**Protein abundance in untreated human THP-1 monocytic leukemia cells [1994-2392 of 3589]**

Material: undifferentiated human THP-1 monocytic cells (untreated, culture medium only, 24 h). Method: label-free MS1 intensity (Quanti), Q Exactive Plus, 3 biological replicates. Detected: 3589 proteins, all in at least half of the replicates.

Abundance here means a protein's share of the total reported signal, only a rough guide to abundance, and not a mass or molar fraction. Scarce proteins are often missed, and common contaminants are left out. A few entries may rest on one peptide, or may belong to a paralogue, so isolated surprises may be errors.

gene,protein_id,share (ppm)
FANCI,Q9NVI1,35
NIPSNAP1,Q9BPW8,35
SERPINB6,P35237,34
ELOVL1,Q9BW60,34
MAPK3,P27361,34
ARGLU1,Q9NWB6,34
MRPL47,Q9HD33,34
PWP2,Q15269,34
SELENOF,O60613,34
ATP6V0A1,Q93050,34
PMM1/PMM2,Q92871,34
SRPK1,Q96SB4,34
LILRB4,Q8NHJ6,34
CD81,P60033,34
MRPL37,Q9BZE1,34
MOB4,Q9Y3A3,34
PSTPIP2,Q9H939,34
DGKZ/DGKI,Q13574,34
RENBP,P51606,34
MFSD10,Q14728,34
LSM2,Q9Y333,34
MMP14/MMP15/MMP24/…,P50281,34
EIF2B5,Q13144,34
TOM1,O60784,34
NUCB1,Q02818,33
TUBGCP3,Q96CW5,33
TRIP12,Q14669,33
PDXDC1/PDXDC2P,Q6P996,33
RDX,P35241,33
PFDN5,Q99471,33
FRY,Q5TBA9,33
GLRX3,O76003,33
PLEKHO2,Q8TD55,33
SLC25A22/SLC25A18,Q9H936,33
PEX11B,O96011,33
B7Z8V7,B7Z8V7,33
VPS26B,Q4G0F5,33
GGA2,Q9UJY4,33
MDN1,Q9NU22,33
VAMP7,P51809,33
SAR1B,Q9Y6B6,33
IK,Q13123,33
ECM1,Q16610,33
CYB5R1,Q9UHQ9,33
PIGT,Q969N2,33
RIC8A,Q9NPQ8,33
BLMH,Q13867,33
NDUFS8,O00217,33
K0020_HUMAN,K0020_HUMAN,33
UFD1,Q92890,32
TRIP6,Q15654,32
TOR4A,Q9NXH8,32
B3GAT3,O94766,32
TUT1,Q9H6E5,32
PRRC1,Q96M27,32
TBC1D15,Q8TC07,32
PGM3,O95394,32
PPM1F,P49593,32
GIT2,Q14161,32
NMI,Q13287,32
POLR1A,O95602,32
SYNE3,Q6ZMZ3,32
ACAP2,Q15057,32
SNAP29,O95721,32
WDR91,A4D1P6,32
USP15,Q9Y4E8,32
GEMIN5,Q8TEQ6,32
SUGP2,Q8IX01,32
COL9A2,Q14055,32
XAB2,Q9HCS7,32
BCKDHA,P12694,32
UNC5B/UNC5A/UNC5C/…,Q8IZJ1,32
RBM42,Q9BTD8,32
UTRN,P46939,31
LEMD2,Q8NC56,31
AP3M1,Q9Y2T2,31
TERF2IP,Q9NYB0,31
CUL1,Q13616,31
ERBIN,Q96RT1,31
EXOC4,Q96A65,31
DRAP1,Q14919,31
DNAJC10,Q8IXB1,31
ASCC2,Q9H1I8,31
MRPL19,P49406,31
POLR1B,Q9H9Y6,31
PDCD4,Q53EL6,31
CHERP,Q8IWX8,31
SNF8,Q96H20,31
MGAT2,Q10469,31
GPAA1,O43292,31
CLPX,O76031,31
HSD17B11,Q8NBQ5,31
TELO2,Q9Y4R8,31
AK4,P27144,31
FKBP8,Q14318,31
PPP5C,P53041,31
RIF1,Q5UIP0,31
RFC1,P35251,31
SCPEP1,Q9HB40,31
NUDCD1,Q96RS6,31
UTP18,Q9Y5J1,31
NDUFB5,O43674,31
NSFL1C,Q9UNZ2,30
DHRS4/DHRS4L2,Q9BTZ2,30
SBDS,Q9Y3A5,30
GNG10,P50151,30
SSH3,Q8TE77,30
CHP1,Q99653,30
CHMP2A,O43633,30
CPVL,Q9H3G5,30
CENPE,Q02224,30
GOPC,Q9HD26,30
FKBP15,Q5T1M5,30
SCAF4,O95104,30
ARHGAP15,Q53QZ3,30
AQR,O60306,30
HBS1L,Q9Y450,30
INF2,Q27J81,30
PRKCA,P17252,30
VAMP2/VAMP3,P63027,30
TMED7/TICAM2,Q9Y3B3,30
BIRC6,Q9NR09,30
THOC6,Q86W42,30
PRPSAP1,Q14558,30
RALA,P11233,30
CTSA,P10619,30
GNPAT,O15228,30
HTATIP2,Q9BUP3,29
RPRD2,Q5VT52,29
BAZ2B,H7BXK5,29
NDUFB1,O75438,29
MRPL39,Q9NYK5,29
FAM3C,Q92520,29
ERGIC3,Q9Y282,29
DOCK11,Q5JSL3,29
I1E4Y6,I1E4Y6,29
WTAP,Q15007,29
PTRHD1,Q6GMV3,29
CWC27,Q6UX04,29
MTOR,P42345,29
MRPS34,P82930,29
SELR1_HUMAN,SELR1_HUMAN,29
ELP3,Q9H9T3,29
MAPRE2,Q15555,29
GOLGB1,Q14789,29
HIBADH,P31937,29
PAIP1,Q9H074,29
FMNL2,Q96PY5,29
C1orf50,Q9BV19,29
UBXN7,O94888,29
MCEMP1,Q8IX19,29
TRMT2A,Q8IZ69,29
DDX47,Q9H0S4,29
SEC24D,O94855,29
H3BSH7,H3BSH7,29
NAGK,Q9UJ70,29
RALB,P11234,29
DYNLT1,P63172,28
UBL4A,P11441,28
NELFA,Q9H3P2,28
MIA3_HUMAN,MIA3_HUMAN,28
HNRNPLL,Q8WVV9,28
PRKCB,P05771,28
SH3GL1/SH3GL2,Q99961,28
NCBP2,P52298,28
CD97_HUMAN,CD97_HUMAN,28
ARRB1/ARRB2,P49407,28
NSDHL,Q15738,28
E9PRM7,E9PRM7,28
DDX52,Q9Y2R4,28
DNPEP,Q9ULA0,28
PXK,Q7Z7A4,28
NUDT1,P36639,28
RAB8B,Q92930,28
GALNT2,Q10471,28
WNK1/WNK4,Q9H4A3,28
SIGMAR1,Q99720,28
MRPS27,Q92552,28
RFC3,P40938,28
DHCR24,Q15392,28
DYNLL1,P63167,28
FAM114A2,Q9NRY5,28
HNMT,P50135,28
LSP1,P33241,28
WBP2,Q969T9,27
LTV1,Q96GA3,27
COPS5,Q92905,27
GID8,Q9NWU2,27
MAGEB1/MAGEB2/MAGEB4/…,P43366,27
DERL1,Q9BUN8,27
RNF20,Q5VTR2,27
ABI1,Q8IZP0,27
AP3S1,Q92572,27
COPG2,Q9UBF2,27
NDC1,Q9BTX1,27
BRD3,Q15059,27
KIF2A,O00139,27
TYK2,P29597,27
PTPA,Q15257,27
ASH2L,Q9UBL3,27
DOHH,Q9BU89,27
DPP9,Q86TI2,27
CARM1,Q86X55,27
RP2,O75695,27
LYST,Q99698,27
NUP35,Q8NFH5,27
RCOR1,Q9UKL0,27
TRA2A,Q13595,27
MROH1,Q8NDA8,27
TM9SF3,Q9HD45,27
APOOL_HUMAN,APOOL_HUMAN,27
UTP14A/UTP14C,Q9BVJ6,27
TOE1,Q96GM8,27
NDUFB4,O95168,27
GLRX,P35754,26
MAD1L1,Q9Y6D9,26
WASF2,Q9Y6W5,26
PIGK,Q92643,26
VPS16,Q9H269,26
EIF4G3,O43432,26
POLR1C,O15160,26
BRD2,P25440,26
ADRM1,Q16186,26
TSC22D4,Q9Y3Q8,26
SEPHS1,P49903,26
EXOSC9,Q06265,26
GALM,Q96C23,26
C1orf52,Q8N6N3,26
TTC38,Q5R3I4,26
POLR2A,P24928,26
PRCC,Q92733,26
SDF2L1,Q9HCN8,26
TACC3,Q9Y6A5,26
GOT1,P17174,26
RANBP9,Q96S59,26
OTUD6B,Q8N6M0,26
SNX17,Q15036,26
TMEM167A,Q8TBQ9,26
SHC1/SHC2,P29353,26
NDUFS4,O43181,26
TMA7,Q9Y2S6,26
RRP1B,Q14684,26
HEATR3,Q7Z4Q2,25
F208A_HUMAN,F208A_HUMAN,25
YIPF4,Q9BSR8,25
DHODH,Q02127,25
DIDO1,Q9BTC0,25
METTL3,Q86U44,25
GRAMD4,Q6IC98,25
MAP2K1,Q02750,25
B4E2X3,B4E2X3,25
IPCEF1,Q8WWN9,25
PAF1,Q8N7H5,25
EIF4EBP1,Q13541,25
DDX3Y,O15523,25
NOB1,Q9ULX3,25
EPN1,Q9Y6I3,25
CHAMP1,Q96JM3,25
KDM4A,O75164,25
NAA16,Q6N069,25
PPP2R1B,P30154,25
CTR9,Q6PD62,25
AKAP1,Q92667,25
TK1,P04183,24
NEMF,O60524,24
S100P,P25815,24
I3L4Q0,I3L4Q0,24
NBN,O60934,24
PRAM1,Q96QH2,24
CLNS1A,P54105,24
ISG20L2,Q9H9L3,24
IL16,Q14005,24
PLIN2,Q99541,24
NDUFA2,O43678,24
PBK,Q96KB5,24
RAB5B,P61020,24
BCCIP,Q9P287,24
XRCC1,P18887,24
INPP4B,O15327,24
TONSL,Q96HA7,24
SF3B5,Q9BWJ5,24
CTSL,P07711,24
MRPL41,Q8IXM3,24
CCNK,O75909,24
CHD1L,Q86WJ1,24
MRPS22,P82650,24
ARL2,P36404,24
NAPG,Q99747,24
NCEH1,Q6PIU2,24
WDR43,Q15061,24
PURB/PURG,Q96QR8,24
TNPO3,Q9Y5L0,24
PRKAA1/PRKAA2,Q13131,24
SIAE,Q9HAT2,24
VPS37A,Q8NEZ2,24
DNAJC11,Q9NVH1,24
AGK,Q53H12,24
GM2A,P17900,24
CD99L2,Q8TCZ2,24
PCYT2,Q99447,24
FDXR,P22570,24
RMDN1,Q96DB5,24
MGST1,P10620,23
H0YB62,H0YB62,23
ATP6AP1,Q15904,23
SUZ12,Q15022,23
CSNK2A2,P19784,23
GABPA,Q06546,23
ERCC5,P28715,23
FBXO22,Q8NEZ5,23
COX20,Q5RI15,23
TTC4,O95801,23
BMS1,Q14692,23
MEMO1,Q9Y316,23
NUDT5,Q9UKK9,23
HSP90AA2P,Q14568,23
DOCK10,Q96BY6,23
UBE4A,Q14139,23
K7EKE8,K7EKE8,23
KLC4,Q9NSK0,23
NVL,O15381,23
CLASP2,O75122,23
H0YEM3,H0YEM3,23
DDX56,Q9NY93,23
ARMC6,Q6NXE6,23
LYPLAL1,Q5VWZ2,23
TRNT1,Q96Q11,23
H0YKV4,H0YKV4,23
LAMB3,Q13751,23
NOC2L,Q9Y3T9,23
RASGRP2,Q7LDG7,23
TP53BP1,Q12888,23
VIPAS39,Q9H9C1,23
SNX18,Q96RF0,23
TSFM,P43897,23
DNM2,P50570,23
CLPTM1L,Q96KA5,23
TIAL1,Q01085,23
USP8,P40818,22
EXOSC3,Q9NQT5,22
DUS3L,Q96G46,22
KTI12,Q96EK9,22
KDEL1_HUMAN,KDEL1_HUMAN,22
AMPD2,Q01433,22
SCLY,Q96I15,22
ASF1A,Q9Y294,22
RBM5,P52756,22
POLDIP2,Q9Y2S7,22
MRPS23,Q9Y3D9,22
ARSA,P15289,22
MX1,P20591,22
PAPSS1,O43252,22
LANCL1,O43813,22
EVL,Q9UI08,22
IDH3B,O43837,22
RBM17,Q96I25,22
CCDC12,Q8WUD4,22
NOP16,Q9Y3C1,22
ASPH,Q12797,22
ACADS,P16219,22
TST,Q16762,22
ARL1,P40616,22
RABGAP1L,Q5R372,22
TXLNA,P40222,22
CNOT9,Q92600,22
NUDCD2,Q8WVJ2,22
PLRG1,O43660,22
LGALS8,O00214,22
STAG1,Q8WVM7,22
ZNF326,Q5BKZ1,22
HIBCH,Q6NVY1,22
BRAT1,Q6PJG6,21
CYB5A,P00167,21
TAP2,Q03519,21
CHMP3,Q9Y3E7,21
CDC16,Q13042,21
POLR1G,O15446,21
RNF40,O75150,21
SBNO1/SBNO2,A3KN83,21
AGPAT2,O15120,21
RBM34,P42696,21
MAK16,Q9BXY0,21
PPP2R5A,Q15172,21
GNG5,P63218,21
ABHD10,Q9NUJ1,21
APBB1IP,Q7Z5R6,21
NUSAP1,Q9BXS6,21
HMOX2,P30519,21
THUMPD3,Q9BV44,21
DNTTIP2,Q5QJE6,21
SUPT5H,O00267,21
NCOA5,Q9HCD5,21
SPC24,Q8NBT2,21
CCDC134,Q9H6E4,21
Q6P4H7,Q6P4H7,21
HOMER3,Q9NSC5,21
TXN2,Q99757,21
WBP11,Q9Y2W2,21
BYSL,Q13895,21